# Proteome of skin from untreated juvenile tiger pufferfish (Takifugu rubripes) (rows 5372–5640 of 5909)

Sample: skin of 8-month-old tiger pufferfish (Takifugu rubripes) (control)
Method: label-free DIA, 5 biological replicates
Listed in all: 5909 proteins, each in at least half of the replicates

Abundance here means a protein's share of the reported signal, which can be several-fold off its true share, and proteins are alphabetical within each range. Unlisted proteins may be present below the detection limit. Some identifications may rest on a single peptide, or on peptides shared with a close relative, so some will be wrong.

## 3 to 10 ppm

| gene or accession | protein id | name |
| --- | --- | --- |
| A0A674P9J7 | A0A674P9J7 | Ribonuclease P/MRP 40 subunit |
| DNPH1 | H2S6I6 | 2'-deoxynucleoside 5'-phosphate N-hydrolase 1 |
| INPP5A | A0A674PGM3 | inositol-polyphosphate 5-phosphatase |
| LAMP5 | A0A674NFN2 | Lysosomal associated membrane protein family member 5 |
| LOC101062326 | H2TKG0 | KH domain-containing, RNA-binding, signal transduction-associated protein 1-like |
| LOC101078376 | A0A674N1R1 | Torsin |
| mtif2 | A0A3B5K2F5 | Translation initiation factor IF-2, mitochondrial |
| ndrg3 | A0A674MJ39 | NDRG family member 3 |
| preb | H2T6H7 | Prolactin regulatory element binding |
| VIT | A0A674MMT7 | Vitrin |

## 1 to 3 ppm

| gene or accession | accession | name |
| --- | --- | --- |
| A0A3B5JUA7 | A0A3B5JUA7 | PVR cell adhesion molecule related 2 like |
| A0A3B5JUC7 | A0A3B5JUC7 | Family with sequence similarity 172 member A |
| A0A3B5K0W1 | A0A3B5K0W1 | Si:dkey-219c3.2 |
| A0A3B5K225 | A0A3B5K225 | non-specific serine/threonine protein kinase |
| A0A3B5K270 | A0A3B5K270 | Trophoblast glycoprotein b |
| A0A3B5KFN6 | A0A3B5KFN6 | Small ribosomal subunit protein uS7m |
| A0A3B5KIZ1 | A0A3B5KIZ1 | Torsin-1A-interacting protein 1/2 AAA+ activator domain-containing protein |
| A0A3B5KJ21 | A0A3B5KJ21 | RNA helicase |
| A0A3B5KME6 | A0A3B5KME6 | Metallothionein |
| A0A674MBN0 | A0A674MBN0 | Ribosome production factor 2 homolog |
| A0A674MCK0 | A0A674MCK0 | NACHT LRR and PYD domain-containing protein |
| A0A674MCT9 | A0A674MCT9 | Protein FAM76B |
| A0A674MDU3 | A0A674MDU3 | Protein kinase domain-containing protein |
| A0A674MEC1 | A0A674MEC1 | Impact RWD domain protein |
| A0A674MGG2 | A0A674MGG2 | Folliculin |
| A0A674MH42 | A0A674MH42 | Transmembrane protein 209 |
| A0A674ML82 | A0A674ML82 | Deleted in malignant brain tumors 1 protein-like |
| A0A674MMJ1 | A0A674MMJ1 | Ig-like domain-containing protein |
| A0A674MML9 | A0A674MML9 | Neogenin 1b |
| A0A674MNK2 | A0A674MNK2 | RAB42, member RAS oncogene family |
| A0A674MNZ5 | A0A674MNZ5 | Diphthine--ammonia ligase |
| A0A674MQQ0 | A0A674MQQ0 | NOP14 nucleolar protein homolog (yeast) |
| A0A674MQV4 | A0A674MQV4 | Retinoic acid receptor RXR |
| A0A674MRZ1 | A0A674MRZ1 | G-patch domain and KOW motifs-containing protein |
| A0A674MT03 | A0A674MT03 | Condensin complex subunit 1 |
| A0A674MU54 | A0A674MU54 | HECT-type E3 ubiquitin transferase |
| A0A674MUJ7 | A0A674MUJ7 | Gamma-tubulin complex component |
| A0A674MXY6 | A0A674MXY6 | Menin |
| A0A674N077 | A0A674N077 | Mesothelin-like protein |
| A0A674N2G2 | A0A674N2G2 | PDZ domain-containing protein |
| A0A674N4C8 | A0A674N4C8 | Intersectin 2b |
| A0A674NAZ0 | A0A674NAZ0 | Cellular repressor of E1A-stimulated genes 2 |
| A0A674NB45 | A0A674NB45 | non-specific serine/threonine protein kinase |
| A0A674NEX7 | A0A674NEX7 | Exportin-4 |
| A0A674NEY6 | A0A674NEY6 | Replication factor C (activator 1) 5 |
| A0A674NFK6 | A0A674NFK6 | Phosphatidylinositol-3,5-bisphosphate 3-phosphatase MTMR2 |
| A0A674NH01 | A0A674NH01 | Serum/glucocorticoid regulated kinase family member 3 |
| A0A674NRY7 | A0A674NRY7 | Exportin 6 |
| A0A674NXN7 | A0A674NXN7 | NACHT domain-containing protein |
| A0A674P4K6 | A0A674P4K6 | Hepcidin |
| A0A674P8J6 | A0A674P8J6 | Ig-like domain-containing protein |
| A0A674P949 | A0A674P949 | Transcription factor binding to IGHM enhancer 3b |
| A0A6D2XG64 | A0A6D2XG64 | ER membrane protein complex subunit 10 |
| acbd6 | H2TMK9 | Acyl-CoA-binding domain-containing protein 6 |
| actr6 | A0A3B5KH91 | Actin related protein 6 |
| ado | A0A674P075 | 2-aminoethanethiol dioxygenase |
| aga | A0A3B5K6J4 | Aspartylglucosaminidase |
| agal | Q90WL7 | Alpha-galactosidase |
| AIRIM | A0A3B5KAW5 | Chromosome 12 C1orf109 homolog |
| alkbh5 | H2UAH1 | RNA demethylase ALKBH5 |
| amacr | H2UIN6 | Alpha-methylacyl-CoA racemase |
| angptl7 | H2TIW0 | Angiopoietin like 7 |
| ANK2 | H2T7S1 | Ankyrin 2 |
| antxr2 | A0A674MU45 | Anthrax toxin receptor |
| ARHGAP42 | A0A674MS88 | Rho GTPase activating protein 42b |
| arl6ip4 | H2TL98 | ADP-ribosylation factor-like protein 6-interacting protein 4 |
| armc8 | A0A3B5KEB8 | Armadillo repeat-containing protein 8 |
| ASAP1 | A0A674MFF5 | ArfGAP with SH3 domain, ankyrin repeat and PH domain 1 |
| ATG2A | H2U9Z5 | Autophagy related 2A |
| banp | H2SGT1 | Protein BANP |
| c1qtnf12 | A0A674NBU3 | C1q and TNF related 12 |
| c22h7orf26 | H2S8G8 | Chromosome 22 C7orf26 homolog |
| CAMK2G | A0A674MQ59 | calcium/calmodulin-dependent protein kinase |
| CHD8 | H2SVH6 | Chromodomain-helicase-DNA-binding protein 8 |
| cnpy4 | H2UGV8 | Canopy FGF signaling regulator 4 |
| COG1 | A0A674NN71 | Conserved oligomeric Golgi complex subunit 1 |
| COG5 | A0A674MPU1 | Conserved oligomeric Golgi complex subunit 5 |
| dcp2 | A0A674N8F3 | Decapping mRNA 2 |
| dda1 | A0A674NQW2 | DET1- and DDB1-associated protein 1 |
| dimt1 | H2TCE0 | rRNA adenine N(6)-methyltransferase |
| dnal1 | A0A3B5KCC3 | Dynein axonemal light chain 1 |
| dut | H2V2K6 | Deoxyuridine 5'-triphosphate nucleotidohydrolase |
| ELP1 | H2RW02 | Elongator complex protein 1 |
| elp4 | H2SZ22 | Elongator complex protein 4 |
| EP400 | A0A674MBD5 | E1A binding protein p400 |
| EPS15L1 | A0A674MCA7 | Epidermal growth factor receptor pathway substrate 15 like 1 |
| ESYT1 | A0A674N3T3 | Extended synaptotagmin-like protein 1a |
| fam126a | A0A674N474 | Family with sequence similarity 126 member A |
| fam20b | I7KJQ7 | FAM20B |
| fam234a | H2UXY0 | Family with sequence similarity 234 member A |
| FARP2 | H2U0E3 | FERM, ARH/RhoGEF and pleckstrin domain protein 2 |
| FBXL20 | A0A3B5KGD7 | F-box and leucine rich repeat protein 20 |
| fen1 | A0A3B5KE50 | Flap endonuclease 1 |
| GALNT1 | A0A674N3J9 | Polypeptide N-acetylgalactosaminyltransferase |
| GGA1 | A0A674PGA1 | Golgi associated, gamma adaptin ear containing, ARF binding protein 1 |
| GMEB2 | A0A3B5K4L4 | Glucocorticoid modulatory element binding protein 2 |
| GOLM1 | A0A3B5KL43 | Golgi membrane protein 1 |
| GPR108 | H2UUB5 | Protein GPR108-like |
| GRK6 | A0A674M8V5 | G protein-coupled receptor kinase |
| gstcd | A0A674PMC4 | Glutathione S-transferase C-terminal domain-containing protein |
| H2SP89 | H2SP89 | Apolipoprotein L, 1 |
| H2TD28 | H2TD28 | TSC22 domain family member 2 |
| H2TG90 | H2TG90 | C2H2-type domain-containing protein |
| H2UD51 | H2UD51 | Mitochondrial ribosomal protein L41 |
| H2V7L9 | H2V7L9 | Leucine rich repeat containing 15 |
| hbae4 | A0A674P3C6 | Hemoglobin alpha embryonic-4 |
| hepacam2 | H2UP93 | HEPACAM family member 2 |
| HOMER1 | A0A674MCP5 | Homer scaffold protein 1 |
| iba57 | A0A3B5K1G0 | Iron-sulfur cluster assembly factor IBA57 |
| igsf3 | A0A674N4W6 | Immunoglobulin superfamily member 3 |
| ints10 | A0A674MKZ6 | Integrator complex subunit 10 |
| INTS5 | A0A674P2C6 | Integrator complex subunit 5 |
| ints8 | A0A674MNM5 | Integrator complex subunit 8 |
| itga8 | H2U873 | Integrin subunit alpha 8 |
| kin | A0A3B5KL30 | Kin17 DNA and RNA binding protein |
| lck | A0A674NXG3 | Tyrosine-protein kinase |
| LCMT | A0A674MEG0 | Leucine carboxyl methyltransferase 1 |
| LIMD1 | A0A3B5KHB3 | LIM domain-containing protein 1 |
| LOC101061825 | H2SC38 | Holocytochrome c-type synthase |
| LOC101062289 | A0A3B5KGY0 | Nucleolysin TIA-1-like |
| LOC101062429 | A0A674MC90 | NAD-capped RNA hydrolase NUDT12 |
| LOC101063325 | H2SHE5 | phosphatidate phosphatase |
| LOC101063342 | A0A674MJ03 | Rho guanine nucleotide exchange factor 25-like |
| LOC101063366 | H2UTV8 | WAS/WASL-interacting protein family member 3 |
| LOC101063412 | H2UGG7 | Cytochrome c oxidase assembly factor 5 |
| LOC101063719 | H2U2U3 | ANTXR like |
| LOC101063901 | A0A674MLH1 | SH3 and PX domain-containing protein 2A-like |
| LOC101064242 | A0A6D2W9X6 | R-spondin-1 |
| LOC101064464 | A0A674MJW9 | Sulfotransferase |
| LOC101064950 | A0A674MK23 | DnaJ homolog subfamily C member 1-like |
| LOC101065622 | A0A674NRL7 | Tyrosine-protein phosphatase non-receptor type |
| LOC101065968 | A0A674N0B7 | Transcription initiation factor IIF subunit alpha |
| LOC101066120 | A0A674NFF1 | protein-tyrosine-phosphatase |
| LOC101066349 | A0A674MDS0 | long-chain-fatty-acid--CoA ligase |
| LOC101067048 | H2TUZ5 | non-specific serine/threonine protein kinase |
| LOC101067245 | A0A674M9E7 | Plakophilin-4-like |
| LOC101067319 | A0A3B5JZX0 | AKT1 substrate 1 (proline-rich) |
| LOC101067604 | A0A674P6N7 | Cyclin-dependent kinase 11B-like |
| LOC101067694 | A0A3B5JZF7 | Endoplasmic reticulum-Golgi intermediate compartment protein |
| LOC101068065 | H2TV82 | protein-ribulosamine 3-kinase |
| LOC101068212 | A0A674MHG1 | tRNA (cytosine(38)-C(5))-methyltransferase |
| LOC101068236 | H2T8E5 | Sema domain-containing protein |
| LOC101068482 | H2ULF2 | Metalloendopeptidase |
| LOC101068580 | H2V2T4 | SH3 domain-binding protein 1-like |
| LOC101068711 | A0A3B5K633 | NF-kappa-B inhibitor alpha |
| LOC101068869 | A0A674MI10 | small monomeric GTPase |
| LOC101069326 | A0A3B5K2H5 | ATP-dependent zinc metalloprotease YME1L1-like |
| LOC101069436 | A0A674PI93 | MCL1 apoptosis regulator, BCL2 family member |
| LOC101069917 | H2T3A1 | Caveolin |
| LOC101070140 | A0A674MTW1 | Cell surface glycoprotein MUC18-like |
| LOC101070481 | H2SBP0 | Plexin domain-containing protein 1-like |
| LOC101070857 | A0A674P943 | Opioid-binding protein/cell adhesion molecule-like |
| LOC101071039 | A0A674N1P5 | Mitogen-activated protein kinase kinase kinase 5-like |
| LOC101071187 | H2UHY8 | Coiled-coil domain-containing protein 80 |
| LOC101071264 | H2TEQ4 | V-type proton ATPase subunit S1-like |
| LOC101071456 | H2UNH8 | CSC1-like protein 1 |
| LOC101071812 | A0A674NHL1 | Zinc finger FYVE domain-containing protein 1-like |
| LOC101071822 | A0A3B5K6G0 | Nucleoside diphosphate-linked moiety X motif 6 |
| LOC101071995 | A0A674M9K0 | calcium/calmodulin-dependent protein kinase |
| LOC101072223 | A0A674N514 | Anthrax toxin receptor 1-like |
| LOC101072325 | H2SAZ1 | Ras-related protein Rab |
| LOC101073170 | A0A3B5K801 | Zinc finger protein 740 |
| LOC101073687 | H2UZ85 | Secretory carrier-associated membrane protein |
| LOC101073723 | A0A674PMQ9 | Fucosyltransferase |
| LOC101074648 | H2RQ30 | FERM domain-containing protein 8 |
| LOC101074958 | A0A674N009 | ADP-ribosylation factor-binding protein GGA3-like |
| LOC101075044 | H2UXS6 | Glutathione hydrolase |
| LOC101075191 | H2THL4 | Caspase-8-like |
| LOC101075994 | A0A3B5K055 | GRAM domain-containing protein 2B-like |
| LOC101076574 | A0A674N2U5 | Endosialin-like |
| LOC101076804 | H2UEV7 | OX-2 membrane glycoprotein-like |
| LOC101077142 | A0A674MZY1 | Replication factor C (activator 1) 3 |
| LOC101077420 | H2V4J2 | Uncharacterized LOC101077420 |
| LOC101077524 | A0A674MBU6 | Transcription initiation factor IIE subunit beta |
| LOC101078521 | A0A3B5KE88 | ER membrane protein complex subunit 3 |
| LOC101079023 | H2SK07 | THAP domain containing 12a |
| LOC101079128 | A0A674MFV0 | 6-phosphofructo-2-kinase/fructose-2,6-bisphosphatase 2 |
| LOC101079808 | A0A674MYD3 | Band 4.1-like protein 1 |
| LOC101080109 | H2S332 | Interferon regulatory factor 4-like |
| LOC105417681 | A0A674P2Z9 | LITAF domain-containing protein |
| LOC105418728 | H2SFD3 | Nuclear factor 7, ovary-like |
| LOC115249553 | A0A674N4U7 | C-factor-like |
| lrfn1 | A0A674N8R1 | Leucine rich repeat and fibronectin type III domain containing 1 |
| mad2l1 | A0A674NRD8 | Mitotic arrest deficient 2 like 1 |
| map7d1b | A0A3B5KHH5 | MAP7 domain containing 1b |
| mapt | A0A3B5JWN6 | Microtubule-associated protein |
| MAU2 | A0A674NBU8 | MAU2 chromatid cohesion factor homolog |
| MED17 | A0A674NHY4 | Mediator of RNA polymerase II transcription subunit 17 |
| med23 | A0A3B5KEB5 | Mediator of RNA polymerase II transcription subunit 23 |
| MIDEAS | A0A674MRT4 | ELM2 and SANT domain-containing protein 1-like |
| MOCS2 | A0A674MBS2 | Molybdopterin synthase sulfur carrier subunit |
| mrpl15 | H2T1U6 | Large ribosomal subunit protein uL15m |
| mrpl39 | A0A674MZA3 | Mitochondrial ribosomal protein L39 |
| mrpl48 | A0A3B5KI02 | Mitochondrial ribosomal protein L48 |
| mrps30 | A0A3B5K3G9 | Mitochondrial ribosomal protein S30 |
| MYO5A | A0A674N5Y6 | Myosin VAa |
| MYO5C | A0A3B5K3F5 | Myosin VC |
| NADH4 | Q8HCV6 | NADH-ubiquinone oxidoreductase chain 4 |
| ncor1 | A0A674MZB5 | Nuclear receptor corepressor 1 |
| ndufaf3 | A0A674P843 | NADH:ubiquinone oxidoreductase complex assembly factor |
| NLRX1 | A0A3B5KET5 | NLR family member X1 |
| oxa1l | A0A674MIA8 | OXA1L mitochondrial inner membrane protein |
| OXSM | H2SW62 | 3-oxoacyl-[acyl-carrier-protein] synthase |
| pak1 | A0A674PIP5 | non-specific serine/threonine protein kinase |
| paxbp1 | H2RT88 | PAX3 and PAX7 binding protein 1 |
| pdcl | A0A3B5KIS2 | Phosducin like |
| pde12 | H2SIY8 | Phosphodiesterase 12 |
| pex5 | H2TK64 | Peroxisomal targeting signal 1 receptor |
| phf3 | A0A674PJA1 | PHD finger protein 3 |
| PIK3R4 | A0A674MMQ6 | non-specific serine/threonine protein kinase |
| PITPNM2 | A0A674N131 | Phosphatidylinositol transfer protein membrane associated 2 |
| PLA2R1 | A0A674PBN8 | Phospholipase A2 receptor 1 |
| PLEKHA5 | A0A674MID0 | Pleckstrin homology domain containing A5 |
| plxnc1 | H2TG40 | Plexin C1 |
| polr1b | H2SUR9 | DNA-directed RNA polymerase subunit beta |
| polr2i | A0A3B5K2L9 | Polymerase (RNA) II (DNA directed) polypeptide I |
| prkra | A0A3B5K9R4 | Protein activator of interferon induced protein kinase EIF2AK2 |
| prrg2 | A0A674N3U9 | Proline rich Gla (G-carboxyglutamic acid) 2 |
| PTS | A0A3B5KWL6 | 6-pyruvoyl tetrahydrobiopterin synthase |
| rab13 | A0A674N4D8 | Ras-related protein Rab-13 |
| rab20 | A0A674M9D5 | RAB20, member RAS oncogene family |
| rabac1 | H2T6L1 | PRA1 family protein |
| ramp2 | A0A3B5K9R5 | Receptor activity modifying protein 2 |
| rbm28 | A0A674NQT8 | RNA binding motif protein 28 |
| rcl1 | A0A674PA99 | RNA terminal phosphate cyclase like 1 |
| ripk2 | H2SAI0 | non-specific serine/threonine protein kinase |
| rnps1 | H2TA89 | RNA binding protein with serine rich domain 1 |
| ro60 | H2THV8 | Ro60, Y RNA binding protein |
| rrp1b | H2V798 | Ribosomal RNA processing 1B |
| rtn4ip1 | A0A3B5K5Y9 | Reticulon 4 interacting protein 1 |
| sap30bp | H2SMU5 | SAP30 binding protein |
| SBF2 | A0A674NAZ8 | SET binding factor 2 |
| sbno1 | A0A674MPL8 | Strawberry notch homolog 1 |
| sec22ba | A0A674MCM3 | Vesicle-trafficking protein SEC22b |
| selenok | H2SUL5 | Selenoprotein K |
| si:dkeyp-68b7.12 | A0A674NJD5 | Rho-GAP domain-containing protein |
| sirt3 | H2U3M2 | NAD-dependent protein deacetylase |
| SLC12A7 | A0A674MUH7 | Solute carrier family 12 member 7-like |
| SPAG1 | A0A3B5K346 | Sperm associated antigen 1 |
| SPRYD3 | A0A3B5KG88 | SPRY domain-containing protein 3-like |
| stx5 | A0A674MLY9 | Syntaxin 5 |
| suds3 | A0A3B5KFU9 | SDS3 homolog, SIN3A corepressor complex component |
| SYT2 | H2TW60 | Synaptotagmin |
| taf13 | A0A674NBJ9 | TATA-box binding protein associated factor 13 |
| tasp1 | A0A674MIN1 | Taspase 1 |
| tm4sf21a | A0A3B5KDT7 | Transmembrane 4 L six family member 21a |
| tns3 | A0A674MKX7 | Tensin 3 |
| TPRG1L | H2UM01 | Tumor protein p63 regulated 1 like |
| trappc12 | A0A674MLX1 | Trafficking protein particle complex 12 |
| trrap | A0A674MX00 | Transformation/transcription domain associated protein |
| tspan36 | H2U6Y5 | Tetraspanin 36 |
| tubgcp3 | H2V5A1 | Tubulin gamma complex associated protein 3 |
| tyk2 | A0A674MFU4 | Tyrosine-protein kinase |
| ube3d | A0A674P602 | E3 ubiquitin-protein ligase E3D |
| ubr5 | A0A3B5KLZ8 | Ubiquitin protein ligase E3 component n-recognin 5 |
| uck1 | A0A674MBE9 | Uridine-cytidine kinase |
| vamp7 | A0A3B5KHW9 | Vesicle-associated membrane protein 7 |
| VAV1 | A0A674N0E2 | Vav guanine nucleotide exchange factor 1 |
| vkorc1l1 | Q6TEK8 | Vitamin K epoxide reductase complex subunit 1-like protein 1 |
| vps51 | A0A674MM01 | Vacuolar protein sorting-associated protein 51 homolog |
| vps72 | H2SQW8 | Vacuolar protein sorting-associated protein 72 homolog |
| wars2 | A0A3B5KGY7 | tryptophan--tRNA ligase |
| wdr45b | A0A674NR23 | WD repeat domain phosphoinositide-interacting protein 3 |
| WDR70 | A0A674N2T6 | WD repeat-containing protein 70 |
| WHAMM | H2V3N1 | WASP homolog associated with actin, golgi membranes and microtubules |
| yrdc | A0A674NZ18 | Threonylcarbamoyl-AMP synthase |
| zfr | A0A674MEB6 | Zinc finger RNA-binding protein |
| zmat2 | H2T7N1 | Zinc finger matrin-type 2 |
| zmp:0000000755 | H2RNL1 | Phosphofurin acidic cluster sorting protein 2-like |